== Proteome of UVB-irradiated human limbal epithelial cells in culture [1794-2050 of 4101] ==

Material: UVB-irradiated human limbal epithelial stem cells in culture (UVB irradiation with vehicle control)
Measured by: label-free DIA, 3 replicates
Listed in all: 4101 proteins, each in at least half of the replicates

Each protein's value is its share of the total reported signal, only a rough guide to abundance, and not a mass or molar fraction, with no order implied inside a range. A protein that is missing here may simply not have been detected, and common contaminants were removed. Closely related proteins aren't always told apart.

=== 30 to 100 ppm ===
AAAS (Aladin); AACS (Acetoacetyl-CoA synthetase); ABCB7 (Iron-sulfur clusters transporter ABCB7, mitochondrial); ABCF3 (ATP-binding cassette sub-family F member 3); ABHD12 (Lysophosphatidylserine lipase ABHD12); ABI1 (Abl interactor 1); ACOT8 (Acyl-coenzyme A thioesterase 8); AKAP17A (A-kinase anchor protein 17A); ALDH3A1 (Aldehyde dehydrogenase, dimeric NADP-preferring); ALDOC (Fructose-bisphosphate aldolase C); ALG11 (GDP-Man:Man(3)GlcNAc(2)-PP-Dol alpha-1,2-mannosyltransferase).
AMPD2 (AMP deaminase 2); AP1M2 (AP-1 complex subunit mu-2); APOE (Apolipoprotein E); ARFIP1 (Arfaptin-1); ASMTL (Probable bifunctional dTTP/UTP pyrophosphatase/methyltransferase protein); ATP5MK (ATP synthase F(0) complex subunit k, mitochondrial); BCAR1 (Breast cancer anti-estrogen resistance protein 1); BPHL (Serine hydrolase BPHL); CASP4 (Caspase-4); CCAR2 (Cell cycle and apoptosis regulator protein 2); CCDC47 (PAT complex subunit CCDC47).
CDC42BPB (Serine/threonine-protein kinase MRCK beta); CDH1 (Cadherin-1); CDK9 (Cyclin-dependent kinase 9); CES2 (Cocaine esterase); CHCHD6 (MICOS complex subunit MIC25); CIAPIN1 (Anamorsin); CLIP1 (CAP-Gly domain-containing linker protein 1); CLPP (ATP-dependent Clp protease proteolytic subunit, mitochondrial); CLPTM1 (Putative lipid scramblase CLPTM1); CLPX (ATP-dependent clpX-like chaperone, mitochondrial); COG4 (Conserved oligomeric Golgi complex subunit 4).
COX7A2 (Cytochrome c oxidase subunit 7A2, mitochondrial); CPSF3 (Cleavage and polyadenylation specificity factor subunit 3); CRYL1 (Lambda-crystallin homolog); CSNK2A1 (Casein kinase II subunit alpha); CTNNBL1 (Beta-catenin-like protein 1); CUL4B (Cullin-4B); DAGLB (Diacylglycerol lipase-beta); DBT (Lipoamide acyltransferase component of branched-chain alpha-keto acid dehydrogenase complex, mitochondrial); DCAF7 (DDB1- and CUL4-associated factor 7); DCTD (Deoxycytidylate deaminase); DDX42 (ATP-dependent RNA helicase DDX42).
DIS3 (Exosome complex exonuclease RRP44); DNAJB6 (DnaJ homolog subfamily B member 6); DSG2 (Desmoglein-2); DUSP3 (Dual specificity protein phosphatase 3); DYNC1LI2 (Cytoplasmic dynein 1 light intermediate chain 2); ECHDC1 (Ethylmalonyl-CoA decarboxylase); EEFSEC (Selenocysteine-specific elongation factor); EFL1 (Elongation factor-like GTPase 1); EIF2AK2 (Interferon-induced, double-stranded RNA-activated protein kinase); EIF2B2 (Translation initiation factor eIF2B subunit beta); ELP2 (Elongator complex protein 2).
ELP3 (Elongator complex protein 3); ENDOD1 (Endonuclease domain-containing 1 protein); EOGT (EGF domain-specific O-linked N-acetylglucosamine transferase); EPHX1 (Epoxide hydrolase 1); ERAP1 (Endoplasmic reticulum aminopeptidase 1); ERG28 (Ergosterol biosynthetic protein 28 homolog); ERGIC3 (Endoplasmic reticulum-Golgi intermediate compartment protein 3); ERLEC1 (Endoplasmic reticulum lectin 1); EXOC2 (Exocyst complex component 2); EXOC4 (Exocyst complex component 4); FAM91A1 (Protein FAM91A1).
FAM98A (Protein FAM98A); FHL3 (Four and a half LIM domains protein 3); FNTA (Protein farnesyltransferase/geranylgeranyltransferase type-1 subunit alpha); FUCA2 (Plasma alpha-L-fucosidase); FXR2 (RNA-binding protein FXR2); GAPVD1 (GTPase-activating protein and VPS9 domain-containing protein 1); GEMIN5 (Gem-associated protein 5); GLUL (Glutamine synthetase); GMDS (GDP-mannose 4,6 dehydratase); GNG12 (Guanine nucleotide-binding protein G(I)/G(S)/G(O) subunit gamma-12); GRSF1 (G-rich sequence factor 1).
GRWD1 (Glutamate-rich WD repeat-containing protein 1); GSTK1 (Glutathione S-transferase kappa 1); HDGFL2 (Hepatoma-derived growth factor-related protein 2); HEATR1 (HEAT repeat-containing protein 1); HNRNPH1 (Heterogeneous nuclear ribonucleoprotein H); HSPA4L (Heat shock 70 kDa protein 4L); IL1A (Interleukin-1 alpha); ILVBL (2-hydroxyacyl-CoA lyase 2); IMPDH1 (Inosine-5'-monophosphate dehydrogenase 1); IVD (Isovaleryl-CoA dehydrogenase, mitochondrial); KCTD12 (BTB/POZ domain-containing protein KCTD12).
KIAA2013 (Uncharacterized protein KIAA2013); KIFBP (KIF-binding protein); KLC1 (Kinesin light chain 1); KPNA3 (Importin subunit alpha-4); LACTB (Serine beta-lactamase-like protein LACTB, mitochondrial); LCLAT1 (Lysocardiolipin acyltransferase 1); LCMT1 (Leucine carboxyl methyltransferase 1); LEMD2 (LEM domain-containing protein 2); LLGL1 (Lethal(2) giant larvae protein homolog 1); LMAN2L (VIP36-like protein); LPCAT2 (Lysophosphatidylcholine acyltransferase 2).
LRRC40 (Leucine-rich repeat-containing protein 40); LRRC8A (Volume-regulated anion channel subunit LRRC8A); LRRFIP1 (Leucine-rich repeat flightless-interacting protein 1); LSG1 (Large subunit GTPase 1 homolog); LSR (Lipolysis-stimulated lipoprotein receptor); LTN1 (E3 ubiquitin-protein ligase listerin); LYN (Tyrosine-protein kinase Lyn); MAN2A1 (Alpha-mannosidase 2); MANBA (Beta-mannosidase); MAP3K20 (Mitogen-activated protein kinase kinase kinase 20); MAP4K4 (Mitogen-activated protein kinase kinase kinase kinase 4).
MAPK14 (Mitogen-activated protein kinase 14); MARK2 (Serine/threonine-protein kinase MARK2); MCCC2 (Methylcrotonoyl-CoA carboxylase beta chain, mitochondrial); MIX23 (Protein MIX23); MPHOSPH10 (U3 small nucleolar ribonucleoprotein protein MPP10); MRE11 (Double-strand break repair protein MRE11); MRPL11 (Large ribosomal subunit protein uL11m); MRPL2 (Large ribosomal subunit protein uL2m); MRPL23 (Large ribosomal subunit protein uL23m); MRPL28 (Large ribosomal subunit protein bL28m); MRPS30 (Large ribosomal subunit protein mL65).
MRPS33 (Small ribosomal subunit protein mS33); MRPS6 (Small ribosomal subunit protein bS6m); MRPS7 (Small ribosomal subunit protein uS7m); MSTO1 (Protein misato homolog 1); MTHFD2 (Bifunctional methylenetetrahydrofolate dehydrogenase/cyclohydrolase, mitochondrial); MTIF2 (Translation initiation factor IF-2, mitochondrial); MTOR (Serine/threonine-protein kinase mTOR); MTX1 (Metaxin-1); NBAS (NBAS subunit of NRZ tethering complex); NFKB2 (Nuclear factor NF-kappa-B p100 subunit); NHP2 (H/ACA ribonucleoprotein complex subunit 2).
NME3 (Nucleoside diphosphate kinase 3); NOL11 (Nucleolar protein 11); NOTCH1 (Neurogenic locus notch homolog protein 1); NT5C (5'(3')-deoxyribonucleotidase, cytosolic type); NT5DC2 (5'-nucleotidase domain-containing protein 2); NUDT19 (Acyl-coenzyme A diphosphatase NUDT19); NUDT21 (Cleavage and polyadenylation specificity factor subunit 5); NUMB (Protein numb homolog); OPTN (Optineurin); OXA1L (Mitochondrial inner membrane protein OXA1L); PACSIN3 (Protein kinase C and casein kinase substrate in neurons protein 3).
PAPSS2 (Bifunctional 3'-phosphoadenosine 5'-phosphosulfate synthase 2); PARP4 (Protein mono-ADP-ribosyltransferase PARP4); PDE12 (2',5'-phosphodiesterase 12); PDLIM4 (PDZ and LIM domain protein 4); PFAS (Phosphoribosylformylglycinamidine synthase); PHKA2 (Phosphorylase b kinase regulatory subunit alpha, liver isoform); PLA2G4A (Cytosolic phospholipase A2); PLCB3 (1-phosphatidylinositol 4,5-bisphosphate phosphodiesterase beta-3); PLEKHF1 (Pleckstrin homology domain-containing family F member 1); PMVK (Phosphomevalonate kinase); POLR2A (DNA-directed RNA polymerase II subunit RPB1).
POLR2E (DNA-directed RNA polymerases I, II, and III subunit RPABC1); POP1 (Ribonucleases P/MRP protein subunit POP1); PPIC (Peptidyl-prolyl cis-trans isomerase C); PPID (Peptidyl-prolyl cis-trans isomerase D); PPOX (Protoporphyrinogen oxidase); PPP1CC (Serine/threonine-protein phosphatase PP1-gamma catalytic subunit); PPP1R18 (Phostensin); PPP4C (Serine/threonine-protein phosphatase 4 catalytic subunit); PPP4R3A (Serine/threonine-protein phosphatase 4 regulatory subunit 3A); PPP5C (Serine/threonine-protein phosphatase 5); PPP6R3 (Serine/threonine-protein phosphatase 6 regulatory subunit 3).
PRCP (Lysosomal Pro-X carboxypeptidase); PRORP (Mitochondrial ribonuclease P catalytic subunit); PRPS2 (Ribose-phosphate pyrophosphokinase 2); PRPSAP2 (Phosphoribosyl pyrophosphate synthase-associated protein 2); PSPC1 (Paraspeckle component 1); PTPN12 (Tyrosine-protein phosphatase non-receptor type 12); PTPN23 (Tyrosine-protein phosphatase non-receptor type 23); PWP2 (Periodic tryptophan protein 2 homolog); RAB1B (Ras-related protein Rab-1B); RAB3D (Ras-related protein Rab-3D); RAB4A (Ras-related protein Rab-4A).
RAB5C (Ras-related protein Rab-5C); RAD50 (DNA repair protein RAD50); RAE1 (mRNA export factor RAE1); RANBP2 (E3 SUMO-protein ligase RanBP2); RANBP3 (Ran-binding protein 3); RBM17 (Splicing factor 45); RETREG3 (Reticulophagy regulator 3); RMDN1 (Regulator of microtubule dynamics protein 1); RND3 (Rho-related GTP-binding protein RhoE); RP2 (Protein XRP2); RPL36 (Large ribosomal subunit protein eL36).
RRAS2 (Ras-related protein R-Ras2); RRP12 (RRP12-like protein); RRP1B (Ribosomal RNA processing protein 1 homolog B); RTKN (Rhotekin); SAFB2 (Scaffold attachment factor B2); SCAMP3 (Secretory carrier-associated membrane protein 3); SCCPDH (Saccharopine dehydrogenase-like oxidoreductase); SCRN2 (Secernin-2); SDCBP (Syntenin-1); SDF2L1 (Stromal cell-derived factor 2-like protein 1); SEC16A (Protein transport protein Sec16A).
SEC24B (Protein transport protein Sec24B); SELENOW (Selenoprotein W); SF3A2 (Splicing factor 3A subunit 2); SGTA (Small glutamine-rich tetratricopeptide repeat-containing protein alpha); SHMT1 (Serine hydroxymethyltransferase, cytosolic); SKIC2 (Superkiller complex protein 2); SKIC3 (Superkiller complex protein 3); SLC15A4 (Solute carrier family 15 member 4); SLC25A17 (Peroxisomal membrane protein PMP34); SLC25A46 (Mitochondrial outer membrane protein SLC25A46); SLC27A4 (Long-chain fatty acid transport protein 4).
SLC35F6 (Solute carrier family 35 member F6); SLC39A7 (Zinc transporter SLC39A7); SLC9A1 (Sodium/hydrogen exchanger 1); SMC3 (Structural maintenance of chromosomes protein 3); SOWAHC (Ankyrin repeat domain-containing protein SOWAHC); SPG21 (Maspardin); SQLE (Squalene monooxygenase); SQSTM1 (Sequestosome-1); SRPK1 (SRSF protein kinase 1); SRSF11 (Serine/arginine-rich splicing factor 11); STING1 (Stimulator of interferon genes protein).
STK24 (Serine/threonine-protein kinase 24); STK38L (Serine/threonine-protein kinase 38-like); STRN3 (Striatin-3); STXBP1 (Syntaxin-binding protein 1); SUPT5H (Transcription elongation factor SPT5); TAGLN (Transgelin); TBL2 (Transducin beta-like protein 2); TBL3 (Transducin beta-like protein 3); TCERG1 (Transcription elongation regulator 1); TCIRG1 (V-type proton ATPase 116 kDa subunit a 3); TEX10 (Testis-expressed protein 10).
THOP1 (Thimet oligopeptidase); TM9SF1 (Transmembrane 9 superfamily member 1); TMED3 (Transmembrane emp24 domain-containing protein 3); TMEM160 (Transmembrane protein 160); TMEM41B (Transmembrane protein 41B); TMEM68 (DGAT1/2-independent enzyme synthesizing storage lipids); TMX2 (Thioredoxin-related transmembrane protein 2); TRAPPC8 (Trafficking protein particle complex subunit 8); TRIM47 (E3 ubiquitin-protein ligase TRIM47); TRNT1 (CCA tRNA nucleotidyltransferase 1, mitochondrial); TTYH3 (Protein tweety homolog 3).
TYMP (Thymidine phosphorylase); UBTF (Nucleolar transcription factor 1); USP10 (Ubiquitin carboxyl-terminal hydrolase 10); USP15 (Ubiquitin carboxyl-terminal hydrolase 15); UTP15 (U3 small nucleolar RNA-associated protein 15 homolog); VAMP7 (Vesicle-associated membrane protein 7); VBP1 (Prefoldin subunit 3); VMP1 (Vacuole membrane protein 1); VPS11 (Vacuolar protein sorting-associated protein 11 homolog); XDH (Xanthine dehydrogenase/oxidase); XPNPEP3 (Xaa-Pro aminopeptidase 3).
XPO7 (Exportin-7); XRN2 (5'-3' exoribonuclease 2); YES1 (Tyrosine-protein kinase Yes); YTHDF2 (YTH domain-containing family protein 2).